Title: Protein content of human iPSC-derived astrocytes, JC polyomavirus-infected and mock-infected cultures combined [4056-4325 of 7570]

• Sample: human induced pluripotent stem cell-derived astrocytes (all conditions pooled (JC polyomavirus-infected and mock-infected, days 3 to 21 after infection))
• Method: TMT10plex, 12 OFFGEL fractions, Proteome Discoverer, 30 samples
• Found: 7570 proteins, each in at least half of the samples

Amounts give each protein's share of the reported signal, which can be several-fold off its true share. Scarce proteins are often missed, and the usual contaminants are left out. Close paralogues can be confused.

gene,amount (ppm)
ATP6AP2,18
SPIN1,18
C9orf78,18
KIF20A,18
PDK3,18
MSRB3,18
RPL26L1,18
STEAP3,17
DCHS2,17
CDK12,17
COQ9,17
TMLHE,17
CNTNAP3,17
AKAP1,17
PYCR3,17
RBM15B,17
CEP41,17
SMAD1,17
NDRG3,17
SFSWAP,17
DCAF13,17
UBL4A,17
LAMTOR3,17
RSRC1,17
MOB3A,17
ZNF507,17
NSA2,17
ZNF346,17
MSH3,17
ADCY2,17
GOLGA1,17
KMT2C,17
MTX1,17
TMUB1,17
TMED8,17
RPAP1,17
DNMT3A,17
PAK1,17
HEATR3,17
PI4KB,17
KIF26B,17
AMDHD2,17
PHLDB2,17
RUSF1,17
UBE2C,17
CYBC1,17
MRPL22,17
VKORC1,17
RASAL2,17
PHIP,17
ANPEP,17
NELFE,17
BCCIP,17
ATP6V1G2,17
TDRD7,17
DPY30,17
DPAGT1,17
SMPDL3A,17
ACBD6,17
POLR1D,17
MSI2,17
ADO,17
RNF13,17
PHKA2,17
GNPDA2,17
PROM1,17
CCDC12,17
MFSD10,17
PALS2,17
MRPS34,17
FADS3,17
GNAQ,17
ACOT8,17
PTP4A1,17
MTM1,17
NOTCH1,17
AAGAB,17
ZFYVE19,17
TIMM21,17
MED14,17
GPD1L,17
AIG1,17
UNC5C,17
ZNF462,17
CCDC91,16
PUS7,16
ALPK2,16
NUB1,16
DCAF1,16
KIRREL1,16
ZNF706,16
INPP5F,16
CHPF,16
GET4,16
INTS6,16
MLF2,16
RRP8,16
TTC3,16
TAPT1,16
TM7SF2,16
RPP30,16
CEP89,16
RBM24,16
RNF181,16
ANKLE2,16
DGUOK,16
UBA5,16
RDH14,16
INTS9,16
NUBPL,16
C3orf38,16
FBXO38,16
CTBS,16
POLE3,16
SMC6,16
NUDT16L1,16
SIN3B,16
MBOAT2,16
PRKG1,16
MEX3D,16
BUB1B,16
ADI1,16
EXOSC5,16
ICAM5,16
GPALPP1,16
VPS37B,16
TMEM63B,16
ARL2BP,16
GLRX,16
NIP7,16
TMEM9B,16
POGLUT1,16
GPR108,16
RBM42,16
CAMK1,16
COMMD9,16
PDE3A,16
TRAFD1,16
SOAT1,16
MRPL51,16
CYB5A,16
YJU2,16
DHRS1,16
SDE2,16
SHMT1,16
GABPA,16
KIAA1143,16
EPHA4,16
PLSCR1,16
FANCI,16
FAM91A1,16
VPS26C,16
PDLIM2,16
CD58,16
CLPP,16
EFNB1,16
E2F5,16
COG8,16
MCU,16
RBFOX2,16
MRPL16,16
SNF8,16
VAMP7,16
RGS12,16
SYTL2,16
TOMM22,16
ZMYM3,16
EMP2,16
ASPSCR1,16
PLAT,16
MORC2,16
ANKRD44,16
UPF3B,16
ATP6V0A2,16
CFAP298,16
FASTKD2,16
SARAF,16
NME2P1,16
CDC37L1,16
FAM120B,16
PPP4R2,15
PHF14,15
EVPL,15
NUSAP1,15
PRKD2,15
MRPL13,15
CLPTM1L,15
MLST8,15
WDR70,15
TMEM230,15
SLC35A4,15
LYAR,15
GOPC,15
TRIM32,15
GINS4,15
ZNF280C,15
RARS2,15
A2ML1,15
NTRK2,15
NOP53,15
SLC7A11,15
SDF2,15
HARS2,15
STRBP,15
YIPF3,15
PAG1,15
FMNL3,15
ITM2C,15
LIMD1,15
IFT81,15
SIRT5,15
NEDD9,15
INTS11,15
HELZ,15
LPCAT3,15
HLA-DMB,15
TRAPPC12,15
ARL1,15
CDIPT,15
S100A14,15
USP34,15
YTHDC2,15
ISY1,15
TES,15
BBS4,15
ABI2,15
POLA1,15
GPKOW,15
NDUFB7,15
PBLD,15
ARF6,15
PRPF38A,15
AFF4,15
AGO3,15
DIMT1,15
PPIC,15
GSTT1,15
SQSTM1,15
NR3C1,15
ATP1B2,15
TMEM181,15
WDR19,15
PLXNA2,15
OTULIN,15
RXRB,15
SYT1,15
DHRS11,15
KDSR,15
PSEN1,15
PLK1,15
PTRH2,15
NLE1,15
ELMSAN1,15
UBAP2,15
ERGIC2,15
PRR11,15
TTL,15
CHKB,15
HPS6,15
DNAJC25,15
SLC25A46,15
LDB1,15
MTIF3,15
STX8,15
POMT1,15
WWC3,15
MED16,15
HSF1,15
TCF12,15
ARID2,15